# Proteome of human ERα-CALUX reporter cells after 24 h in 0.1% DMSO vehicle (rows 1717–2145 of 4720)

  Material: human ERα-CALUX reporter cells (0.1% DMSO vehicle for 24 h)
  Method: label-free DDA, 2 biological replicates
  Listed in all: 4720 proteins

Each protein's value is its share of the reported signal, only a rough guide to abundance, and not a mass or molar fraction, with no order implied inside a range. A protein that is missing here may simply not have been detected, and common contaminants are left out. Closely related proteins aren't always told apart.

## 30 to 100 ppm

| Gene | Description |
| --- | --- |
| AATF | Protein AATF |
| ABHD10 | Palmitoyl-protein thioesterase ABHD10, mitochondrial |
| ABHD14B | Putative protein-lysine deacylase ABHD14B |
| ACAD10 | Acyl-CoA dehydrogenase family member 10 |
| ACOT9 | Acyl-coenzyme A thioesterase 9, mitochondrial |
| ACP1 | Low molecular weight phosphotyrosine protein phosphatase |
| ACTR1B | Beta-centractin |
| ADSS2 | Adenylosuccinate synthetase isozyme 2 |
| AK1 | Adenylate kinase isoenzyme 1 |
| AK3 | GTP:AMP phosphotransferase AK3, mitochondrial |
| AKR7A2 | Aflatoxin B1 aldehyde reductase member 2 |
| ALDH16A1 | Aldehyde dehydrogenase family 16 member A1 |
| ANKRD17 | Ankyrin repeat domain-containing protein 17 |
| AP1G1 | AP-1 complex subunit gamma-1 |
| AP3B1 | AP-3 complex subunit beta-1 |
| APOL2 | Apolipoprotein L2 |
| APRT | Adenine phosphoribosyltransferase |
| ARHGEF1 | Rho guanine nucleotide exchange factor 1 |
| ARHGEF2 | Rho guanine nucleotide exchange factor 2 |
| ARL3 | ADP-ribosylation factor-like protein 3 |
| ASL | Argininosuccinate lyase |
| ASPM | Abnormal spindle-like microcephaly-associated protein |
| ATL2 | Atlastin-2 |
| ATOX1 | Copper transport protein ATOX1 |
| ATP5PF | ATP synthase peripheral stalk subunit F6, mitochondrial |
| ATP6V1E1 | V-type proton ATPase subunit E 1 |
| BCAP29 | B-cell receptor-associated protein 29 |
| BMI1 | Polycomb complex protein BMI-1 |
| BOLA2 | BolA-like protein 2 |
| C11orf98 | Uncharacterized protein C11orf98 |
| CADM1 | Cell adhesion molecule 1 |
| CCDC6 | Coiled-coil domain-containing protein 6 |
| CD276 | CD276 antigen |
| CDC42BPB | Serine/threonine-protein kinase MRCK beta |
| CDK5RAP3 | CDK5 regulatory subunit-associated protein 3 |
| CERS2 | Ceramide synthase 2 |
| CIAO2B | Cytosolic iron-sulfur assembly component 2B |
| CIRBP | Cold-inducible RNA-binding protein |
| CLIP1 | CAP-Gly domain-containing linker protein 1 |
| CLPB | Mitochondrial disaggregase |
| CLTB | Clathrin light chain B |
| COMT | Catechol O-methyltransferase |
| COPS2 | COP9 signalosome complex subunit 2 |
| COQ6 | Ubiquinone biosynthesis monooxygenase COQ6, mitochondrial |
| COQ8B | Atypical kinase COQ8B, mitochondrial |
| COQ9 | Ubiquinone biosynthesis protein COQ9, mitochondrial |
| COX5A | Cytochrome c oxidase subunit 5A, mitochondrial |
| COX7A2 | Cytochrome c oxidase subunit 7A2, mitochondrial |
| CPSF3 | Cleavage and polyadenylation specificity factor subunit 3 |
| CRIP2 | Cysteine-rich protein 2 |
| CRMP1 | Dihydropyrimidinase-related protein 1 |
| CSRP2 | Cysteine and glycine-rich protein 2 |
| CSTF1 | Cleavage stimulation factor subunit 1 |
| CTBP1 | C-terminal-binding protein 1 |
| CTCF | Transcriptional repressor CTCF |
| CTDSPL2 | CTD small phosphatase-like protein 2 |
| CTNNBL1 | Beta-catenin-like protein 1 |
| CTSZ | Cathepsin Z |
| CUL2 | Cullin-2 |
| CUL3 | Cullin-3 |
| CWC15 | Spliceosome-associated protein CWC15 homolog |
| CWF19L1 | CWF19-like protein 1 |
| CZIB | CXXC motif containing zinc binding protein |
| DARS2 | Aspartate--tRNA ligase, mitochondrial |
| DAZAP1 | DAZ-associated protein 1 |
| DCPS | m7GpppX diphosphatase |
| DDX20 | Probable ATP-dependent RNA helicase DDX20 |
| DHRS4 | Dehydrogenase/reductase SDR family member 4 |
| DHX30 | ATP-dependent RNA helicase DHX30 |
| DHX38 | Pre-mRNA-splicing factor ATP-dependent RNA helicase PRP16 |
| DNAJB4 | DnaJ homolog subfamily B member 4 |
| DNAJC2 | DnaJ homolog subfamily C member 2 |
| DNAJC3 | DnaJ homolog subfamily C member 3 |
| DNM2 | Dynamin-2 |
| DPYSL5 | Dihydropyrimidinase-related protein 5 |
| DRAP1 | Dr1-associated corepressor |
| DYNLT1 | Dynein light chain Tctex-type 1 |
| ECHDC1 | Ethylmalonyl-CoA decarboxylase |
| ECI2 | Enoyl-CoA delta isomerase 2 |
| EFL1 | Elongation factor-like GTPase 1 |
| EIF2B1 | Translation initiation factor eIF2B subunit alpha |
| EIF2B4 | Translation initiation factor eIF2B subunit delta |
| ELP1 | Elongator complex protein 1 |
| EMC7 | Endoplasmic reticulum membrane protein complex subunit 7 |
| EXOSC10 | Exosome complex component 10 |
| EXOSC3 | Exosome complex component RRP40 |
| EZHIP | EZH inhibitory protein |
| FAM114A1 | Protein NOXP20 |
| FASTKD2 | FAST kinase domain-containing protein 2, mitochondrial |
| FDFT1 | Squalene synthase |
| FLII | Protein flightless-1 homolog |
| FNBP1L | Formin-binding protein 1-like |
| FUNDC2 | FUN14 domain-containing protein 2 |
| GAGE2D/GAGE2A/GAGE2B/… | G antigen 2D |
| GALK1 | Galactokinase |
| GALNT16 | Polypeptide N-acetylgalactosaminyltransferase 16 |
| GET3 | ATPase GET3 |
| GHITM | Growth hormone-inducible transmembrane protein |
| GLIPR2 | Golgi-associated plant pathogenesis-related protein 1 |
| GLOD4 | Glyoxalase domain-containing protein 4 |
| GNG12 | Guanine nucleotide-binding protein G(I)/G(S)/G(O) subunit gamma-12 |
| GNL2 | Nucleolar GTP-binding protein 2 |
| GOLPH3L | Golgi phosphoprotein 3-like |
| GORASP2 | Golgi reassembly-stacking protein 2 |
| GPHN | Gephyrin |
| GPX8 | Probable glutathione peroxidase 8 |
| GRB2 | Growth factor receptor-bound protein 2 |
| GTF2F1 | General transcription factor IIF subunit 1 |
| GXYLT1 | Glucoside xylosyltransferase 1 |
| HADH | Hydroxyacyl-coenzyme A dehydrogenase, mitochondrial |
| HDGFL3 | Hepatoma-derived growth factor-related protein 3 |
| HEXIM1 | Protein HEXIM1 |
| HGS | Hepatocyte growth factor-regulated tyrosine kinase substrate |
| HIBADH | 3-hydroxyisobutyrate dehydrogenase, mitochondrial |
| HINT2 | Adenosine 5'-monophosphoramidase HINT2 |
| HMOX2 | Heme oxygenase 2 |
| HNRNPH2 | Heterogeneous nuclear ribonucleoprotein H2 |
| HTATSF1 | 17S U2 SnRNP complex component HTATSF1 |
| IDE | Insulin-degrading enzyme |
| IDH2 | Isocitrate dehydrogenase [NADP], mitochondrial |
| IFT25 | Intraflagellar transport protein 25 homolog |
| IMP4 | U3 small nucleolar ribonucleoprotein protein IMP4 |
| INTS3 | Integrator complex subunit 3 |
| ITPA | Inosine triphosphate pyrophosphatase |
| KHDRBS3 | KH domain-containing, RNA-binding, signal transduction-associated protein 3 |
| KIAA1217 | Sickle tail protein homolog |
| KIFBP | KIF-binding protein |
| KIFC1 | Kinesin-like protein KIFC1 |
| LAMB1 | Laminin subunit beta-1 |
| LAMTOR1 | Ragulator complex protein LAMTOR1 |
| LAMTOR5 | Ragulator complex protein LAMTOR5 |
| LANCL1 | Glutathione S-transferase LANCL1 |
| LANCL2 | LanC-like protein 2 |
| LEMD3 | Inner nuclear membrane protein Man1 |
| LGALS3BP | Galectin-3-binding protein |
| LIG3 | DNA ligase 3 |
| LIMK2 | LIM domain kinase 2 |
| LSM3 | U6 snRNA-associated Sm-like protein LSm3 |
| MAD1L1 | Mitotic spindle assembly checkpoint protein MAD1 |
| MALSU1 | Mitochondrial assembly of ribosomal large subunit protein 1 |
| MAP1LC3B/MAP1LC3B2/MAP1LC3A | Microtubule-associated protein 1 light chain 3 beta |
| MAPK14 | Mitogen-activated protein kinase 14 |
| MCRIP1 | Mapk-regulated corepressor-interacting protein 1 |
| MECP2 | Methyl-CpG-binding protein 2 |
| METAP1 | Methionine aminopeptidase 1 |
| METAP2 | Methionine aminopeptidase 2 |
| MGME1 | Mitochondrial genome maintenance exonuclease 1 |
| MMGT1 | ER membrane protein complex subunit 5 |
| MOCS1 | Molybdenum cofactor biosynthesis protein 1 |
| MPP2 | MAGUK p55 subfamily member 2 |
| MRE11 | Double-strand break repair protein MRE11 |
| MRPL11 | Large ribosomal subunit protein uL11m |
| MRPL28 | Large ribosomal subunit protein bL28m |
| MRPL48 | Large ribosomal subunit protein mL48 |
| MRPL49 | Large ribosomal subunit protein mL49 |
| MRPL50 | Large ribosomal subunit protein mL50 |
| MRPS18B | Small ribosomal subunit protein mS40 |
| MRPS31 | Small ribosomal subunit protein mS31 |
| MTAP | S-methyl-5'-thioadenosine phosphorylase |
| MTPN | Myotrophin |
| MTX2 | Metaxin-2 |
| MYEF2 | Myelin expression factor 2 |
| MYO9B | Unconventional myosin-IXb |
| NAA50 | N-alpha-acetyltransferase 50 |
| NDUFA10 | NADH dehydrogenase [ubiquinone] 1 alpha subcomplex subunit 10, mitochondrial |
| NDUFA13 | NADH dehydrogenase [ubiquinone] 1 alpha subcomplex subunit 13 |
| NDUFA6 | NADH dehydrogenase [ubiquinone] 1 alpha subcomplex subunit 6 |
| NDUFA8 | NADH dehydrogenase [ubiquinone] 1 alpha subcomplex subunit 8 |
| NDUFB4 | NADH dehydrogenase [ubiquinone] 1 beta subcomplex subunit 4 |
| NDUFV2 | NADH dehydrogenase [ubiquinone] flavoprotein 2, mitochondrial |
| NELFB | Negative elongation factor B |
| NENF | Neudesin |
| NHLRC2 | NHL repeat-containing protein 2 |
| NIBAN2 | Protein Niban 2 |
| NOC3L | Nucleolar complex protein 3 homolog |
| NOMO1 | BOS complex subunit NOMO1 |
| NOP14 | Nucleolar protein 14 |
| NOSIP | Nitric oxide synthase-interacting protein |
| NRAS | GTPase NRas |
| NRBP1 | Nuclear receptor-binding protein |
| NUDCD1 | NudC domain-containing protein 1 |
| NUMB | Protein numb homolog |
| NUP153 | Nuclear pore complex protein Nup153 |
| NUP43 | Nucleoporin Nup43 |
| OGA | Protein O-GlcNAcase |
| OPTN | Optineurin |
| PAF1 | RNA polymerase II-associated factor 1 homolog |
| PAIP1 | Polyadenylate-binding protein-interacting protein 1 |
| PBDC1 | Protein PBDC1 |
| PBRM1 | Protein polybromo-1 |
| PDCD10 | Programmed cell death protein 10 |
| PDCD4 | Programmed cell death protein 4 |
| PELO | Protein pelota homolog |
| PEX14 | Peroxisomal membrane protein PEX14 |
| PFDN1 | Prefoldin subunit 1 |
| PGLS | 6-phosphogluconolactonase |
| PIGS | GPI-anchor transamidase component PIGS |
| PLGRKT | Plasminogen receptor (KT) |
| POLD1 | DNA polymerase delta catalytic subunit |
| POLE3 | DNA polymerase epsilon subunit 3 |
| POLR2C | DNA-directed RNA polymerase II subunit RPB3 |
| POLR2H | DNA-directed RNA polymerases I, II, and III subunit RPABC3 |
| PPM1B | Protein phosphatase 1B |
| PPP1R10 | Serine/threonine-protein phosphatase 1 regulatory subunit 10 |
| PPP1R7 | Protein phosphatase 1 regulatory subunit 7 |
| PPP1R8 | Nuclear inhibitor of protein phosphatase 1 |
| PPP6R3 | Serine/threonine-protein phosphatase 6 regulatory subunit 3 |
| PREP | Prolyl endopeptidase |
| PRKAA1 | 5'-AMP-activated protein kinase catalytic subunit alpha-1 |
| PRKAG1 | 5'-AMP-activated protein kinase subunit gamma-1 |
| PRKAR1A | cAMP-dependent protein kinase type I-alpha regulatory subunit |
| PRPF4 | U4/U6 small nuclear ribonucleoprotein Prp4 |
| PSEN1 | Presenilin-1 |
| PSMD5 | 26S proteasome non-ATPase regulatory subunit 5 |
| PSMD9 | 26S proteasome non-ATPase regulatory subunit 9 |
| PSPH | Phosphoserine phosphatase |
| PTBP2 | Polypyrimidine tract-binding protein 2 |
| PTCD3 | Small ribosomal subunit protein mS39 |
| PTPN11 | Tyrosine-protein phosphatase non-receptor type 11 |
| PTRH2 | Peptidyl-tRNA hydrolase 2, mitochondrial |
| PTRHD1 | Putative peptidyl-tRNA hydrolase PTRHD1 |
| PURB | Transcriptional regulator protein Pur-beta |
| PVR | Poliovirus receptor |
| PWP2 | Periodic tryptophan protein 2 homolog |
| PYCR2 | Pyrroline-5-carboxylate reductase 2 |
| PYCR3 | Pyrroline-5-carboxylate reductase 3 |
| RAB3GAP1 | Rab3 GTPase-activating protein catalytic subunit |
| RAB3GAP2 | Rab3 GTPase-activating protein non-catalytic subunit |
| RBBP5 | Retinoblastoma-binding protein 5 |
| RBM12B | RNA-binding protein 12B |
| RBM17 | Splicing factor 45 |
| RBM27 | RNA-binding protein 27 |
| RBM28 | RNA-binding protein 28 |
| RBM3 | RNA-binding protein 3 |
| RBMXL1 | RNA binding motif protein, X-linked-like-1 |
| RFC5 | Replication factor C subunit 5 |
| RNF40 | E3 ubiquitin-protein ligase BRE1B |
| RNPEP | Aminopeptidase B |
| RPA3 | Replication protein A 14 kDa subunit |
| RPAP3 | RNA polymerase II-associated protein 3 |
| RPL22L1 | Ribosomal protein eL22-like |
| RPL38 | Large ribosomal subunit protein eL38 |
| RRP1 | Ribosomal RNA processing protein 1 homolog A |
| RRP7A | Ribosomal RNA-processing protein 7 homolog A |
| RTF2 | Replication termination factor 2 |
| SCAMP2 | Secretory carrier-associated membrane protein 2 |
| SCO1 | Protein SCO1 homolog, mitochondrial |
| SCPEP1 | Retinoid-inducible serine carboxypeptidase |
| SEC11A | Signal peptidase complex catalytic subunit SEC11A |
| SEC16A | Protein transport protein Sec16A |
| SEC23B | Protein transport protein Sec23B |
| SF3B4 | Splicing factor 3B subunit 4 |
| SGTA | Small glutamine-rich tetratricopeptide repeat-containing protein alpha |
| SH3BGRL | Adapter SH3BGRL |
| SIPA1 | Signal-induced proliferation-associated protein 1 |
| SIPA1L1 | Signal-induced proliferation-associated 1-like protein 1 |
| SLC1A4 | Neutral amino acid transporter A |
| SMARCB1 | SWI/SNF-related matrix-associated actin-dependent regulator of chromatin subfamily B member 1 |
| SMNDC1 | Survival of motor neuron-related-splicing factor 30 |
| SMS | Spermine synthase |
| SNRPB2 | U2 small nuclear ribonucleoprotein B'' |
| SPATS2 | Spermatogenesis-associated serine-rich protein 2 |
| SPTLC1 | Serine palmitoyltransferase 1 |
| SRM | Spermidine synthase |
| STAG2 | Cohesin subunit SA-2 |
| STAM2 | Signal transducing adapter molecule 2 |
| STRN3 | Striatin-3 |
| STT3B | Dolichyl-diphosphooligosaccharide--protein glycosyltransferase subunit STT3B |
| STX12 | Syntaxin-12 |
| STX7 | Syntaxin-7 |
| SUGP2 | SURP and G-patch domain-containing protein 2 |
| SULT1A1/SULT1A2/SULT1A4/… | Sulfotransferase 1A1 |
| SYNJ2BP | Synaptojanin-2-binding protein |
| TBCD | Tubulin-specific chaperone D |
| TBL2 | Transducin beta-like protein 2 |
| TCIRG1 | V-type proton ATPase 116 kDa subunit a 3 |
| TERF2 | Telomeric repeat-binding factor 2 |
| TERF2IP | Telomeric repeat-binding factor 2-interacting protein 1 |
| TEX10 | Testis-expressed protein 10 |
| TGM2 | Protein-glutamine gamma-glutamyltransferase 2 |
| TGOLN2 | Trans-Golgi network integral membrane protein 2 |
| TIMM9 | Mitochondrial import inner membrane translocase subunit Tim9 |
| TKFC | Triokinase/FMN cyclase |
| TMED2 | Transmembrane emp24 domain-containing protein 2 |
| TMEM30A | Cell cycle control protein 50A |
| TMX2 | Thioredoxin-related transmembrane protein 2 |
| TPX2 | Targeting protein for Xklp2 |
| TRA2A | Transformer-2 protein homolog alpha |
| TRA2B | Transformer-2 protein homolog beta |
| TRAM1 | Translocating chain-associated membrane protein 1 |
| TRIO | Triple functional domain protein |
| TRMT112 | Multifunctional methyltransferase subunit TRM112-like protein |
| TSNAX | Translin-associated protein X |
| TTLL12 | Tubulin--tyrosine ligase-like protein 12 |
| TXNDC9 | Thioredoxin domain-containing protein 9 |
| UBE2D3 | Ubiquitin-conjugating enzyme E2 D3 |
| UBE2V1 | Ubiquitin-conjugating enzyme E2 variant 1 |
| UBR5 | E3 ubiquitin-protein ligase UBR5 |
| UMPS | Uridine 5'-monophosphate synthase |
| UNC13D | Protein unc-13 homolog D |
| UQCRQ | Cytochrome b-c1 complex subunit 8 |
| UROD | Uroporphyrinogen decarboxylase |
| USP15 | Ubiquitin carboxyl-terminal hydrolase 15 |
| UTP3 | Something about silencing protein 10 |
| UTP6 | U3 small nucleolar RNA-associated protein 6 homolog |
| VBP1 | Prefoldin subunit 3 |
| VPS26A | Vacuolar protein sorting-associated protein 26A |
| VRK2 | Serine/threonine-protein kinase VRK2 |
| WASHC2A | WASH complex subunit 2A |
| WDFY1 | WD repeat and FYVE domain-containing protein 1 |
| WDR33 | pre-mRNA 3' end processing protein WDR33 |
| WDR36 | WD repeat-containing protein 36 |
| WDR82 | WD repeat-containing protein 82 |
| XRCC1 | DNA repair protein XRCC1 |
| YARS2 | Tyrosine--tRNA ligase, mitochondrial |
| YME1L1 | ATP-dependent zinc metalloprotease YME1L1 |
| YTHDC1 | YTH domain-containing protein 1 |
| ZMYM3 | Zinc finger MYM-type protein 3 |
| ZNF462 | Zinc finger protein 462 |
| ZRANB2 | Zinc finger Ran-binding domain-containing protein 2 |

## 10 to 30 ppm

| Gene name | Protein |
| --- | --- |
| AAK1 | AP2-associated protein kinase 1 |
| ABCF2 | ATP-binding cassette sub-family F member 2 |
| ACSL4 | Long-chain-fatty-acid--CoA ligase 4 |
| ADPRS | ADP-ribosylhydrolase ARH3 |
| ALDH3A2 | Aldehyde dehydrogenase family 3 member A2 |
| ASAP1 | Arf-GAP with SH3 domain, ANK repeat and PH domain-containing protein 1 |
| BCAS3 | BCAS3 microtubule associated cell migration factor |
| BCAT1 | Branched-chain-amino-acid aminotransferase, cytosolic |
| BCCIP | BRCA2 and CDKN1A-interacting protein |
| CAP2 | Adenylyl cyclase-associated protein 2 |
| CAVIN2 | Caveolae-associated protein 2 |
| CCDC86 | Coiled-coil domain-containing protein 86 |
| CEP43 | Centrosomal protein 43 |
| CHCHD6 | MICOS complex subunit MIC25 |
| CLPP | ATP-dependent Clp protease proteolytic subunit, mitochondrial |
| CLUH | Clustered mitochondria protein homolog |
| COL4A2 | Collagen alpha-2(IV) chain |
| COPS7A | COP9 signalosome complex subunit 7a |
| CORO7 | Coronin-7 |
| COX6C | Cytochrome c oxidase subunit 6C |
| CRNKL1 | Crooked neck-like protein 1 |
| CSNK1A1 | Casein kinase I isoform alpha |
| CWC27 | Spliceosome-associated protein CWC27 homolog |
| DGAT1 | Diacylglycerol O-acyltransferase 1 |
| DLGAP5 | Disks large-associated protein 5 |
| DNAJB12 | DnaJ homolog subfamily B member 12 |
| DPF2 | Zinc finger protein ubi-d4 |
| EDIL3 | EGF-like repeat and discoidin I-like domain-containing protein 3 |
| ENSA | Alpha-endosulfine |
| ETHE1 | Persulfide dioxygenase ETHE1, mitochondrial |
| EXOC8 | Exocyst complex component 8 |
| FECH | Ferrochelatase, mitochondrial |
| FKBP9 | Peptidyl-prolyl cis-trans isomerase FKBP9 |
| FYCO1 | FYVE and coiled-coil domain-containing protein 1 |
| GSTM3 | Glutathione S-transferase Mu 3 |
| HEBP2 | Heme-binding protein 2 |
| HMGN5 | High mobility group nucleosome-binding domain-containing protein 5 |
| HNRNPLL | Heterogeneous nuclear ribonucleoprotein L-like |
| ITGA2 | Integrin alpha-2 |
| KIF20A | Kinesin-like protein KIF20A |
| LPP | Lipoma-preferred partner |
| LRRC47 | Leucine-rich repeat-containing protein 47 |
| MAP2 | Microtubule-associated protein 2 |
| MBNL1 | Muscleblind-like protein 1 |
| MEMO1 | Protein MEMO1 |
| MEPCE | 7SK snRNA methylphosphate capping enzyme |
| MIDEAS | Mitotic deacetylase-associated SANT domain protein |
| MMP14 | Matrix metalloproteinase-14 |
| MRPL17 | Large ribosomal subunit protein bL17m |
| MRPL24 | Large ribosomal subunit protein uL24m |
| MRPL3 | Large ribosomal subunit protein uL3m |
| MRPL37 | Large ribosomal subunit protein mL37 |
| MRPL4 | Large ribosomal subunit protein uL4m |
| MRPS12 | Small ribosomal subunit protein uS12m |
| NCOR2 | Nuclear receptor corepressor 2 |
| NDUFA2 | NADH dehydrogenase [ubiquinone] 1 alpha subcomplex subunit 2 |
| NDUFS4 | NADH dehydrogenase [ubiquinone] iron-sulfur protein 4, mitochondrial |
| NECTIN2 | Nectin-2 |
| NFKB2 | Nuclear factor NF-kappa-B p100 subunit |
| NIT2 | Omega-amidase NIT2 |
| NOL11 | Nucleolar protein 11 |
| NT5DC1 | 5'-nucleotidase domain-containing protein 1 |
| NUSAP1 | Nucleolar and spindle-associated protein 1 |
| NXF1 | Nuclear RNA export factor 1 |
| OSBPL3 | Oxysterol-binding protein-related protein 3 |
| PACSIN3 | Protein kinase C and casein kinase substrate in neurons protein 3 |
| PC | Pyruvate carboxylase, mitochondrial |
| PHIP | PH-interacting protein |
| PITHD1 | PITH domain-containing protein 1 |
| PLXNA1 | Plexin-A1 |
| POLD3 | DNA polymerase delta subunit 3 |
| PPA2 | Inorganic pyrophosphatase 2, mitochondrial |
| PPCS | Phosphopantothenate--cysteine ligase |
| PREB | Guanine nucleotide-exchange factor SEC12 |
| PRPF38A | Pre-mRNA-splicing factor 38A |
| PTK2 | Focal adhesion kinase 1 |
| RAB34 | Ras-related protein Rab-34 |
| RAB8B | Ras-related protein Rab-8B |
| RAPH1 | Ras-associated and pleckstrin homology domains-containing protein 1 |
| RBM19 | Probable RNA-binding protein 19 |
| RBM34 | RNA-binding protein 34 |
| RCL1 | RNA 3'-terminal phosphate cyclase-like protein |
| REEP5 | Receptor expression-enhancing protein 5 |
| RPRD1B | Regulation of nuclear pre-mRNA domain-containing protein 1B |
| RRP8 | Ribosomal RNA-processing protein 8 |
| SACM1L | Phosphatidylinositol-3-phosphatase SAC1 |
| SCCPDH | Saccharopine dehydrogenase-like oxidoreductase |
| SDF2 | Stromal cell-derived factor 2 |
| SLC25A24 | Mitochondrial adenyl nucleotide antiporter SLC25A24 |
| SLC38A10 | Solute carrier family 38 member 10 |
| SMARCD1 | SWI/SNF-related matrix-associated actin-dependent regulator of chromatin subfamily D member 1 |
| SPCS3 | Signal peptidase complex subunit 3 |
| SPR | Sepiapterin reductase |
| STIM1 | Stromal interaction molecule 1 |
| STK3 | Serine/threonine-protein kinase 3 |
| SUCLA2 | Succinate--CoA ligase [ADP-forming] subunit beta, mitochondrial |
| SZRD1 | SUZ RNA-binding domain-containing |
| TBL1XR1/TBL1Y/TBL1X | F-box-like/WD repeat-containing protein TBL1XR1 |
| THOC5 | THO complex subunit 5 |
| TPP1 | Tripeptidyl-peptidase 1 |
| UBE2O | (E3-independent) E2 ubiquitin-conjugating enzyme |
| UBE4B | Ubiquitin conjugation factor E4 B |
| UBLCP1 | Ubiquitin-like domain-containing CTD phosphatase 1 |
| VAMP7 | Vesicle-associated membrane protein 7 |
| VTA1 | Vacuolar protein sorting-associated protein VTA1 homolog |
| WNK1 | Serine/threonine-protein kinase WNK1 |
| XAB2 | Pre-mRNA-splicing factor SYF1 |
| XPNPEP1 | Xaa-Pro aminopeptidase 1 |
| YKT6 | Synaptobrevin homolog YKT6 |